**Ser-Asn**

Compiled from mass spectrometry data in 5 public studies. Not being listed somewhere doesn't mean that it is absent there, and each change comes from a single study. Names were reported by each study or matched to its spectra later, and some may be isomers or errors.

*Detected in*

* cultured cells (Eggerthella lenta) [1 study]
* cultured cells (Fusobacterium nucleatum) [1 study]
* liver (Homo sapiens) [1 study]
* jejunum lumen (Homo sapiens) [1 study]
* intestinal lumen (Homo sapiens) [1 study]
* stool (Homo sapiens) [1 study]
* liver (Mus musculus) [1 study]

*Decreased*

* 48 h vs 6 h of growth in BHI-R medium [anaerobic liquid cultures of Eggerthella lenta (cells and medium)]: 3.3× (n=3)
* 48 h vs 6 h of growth in CHG-R medium [anaerobic liquid cultures of Eggerthella lenta (cells and medium)]: 4.2× (n=3)
* 48 h vs 6 h of growth in Gifu-R medium [anaerobic liquid cultures of Eggerthella lenta (cells and medium)]: 2× (n=3)
* 48 h vs 6 h of growth in Mega-R medium [anaerobic liquid cultures of Eggerthella lenta (cells and medium)]: 2.3× (n=3)
* intermittent fasting vs ad libitum feeding, in wild-type mice [liver of adult mice]: 4.4× (n=4)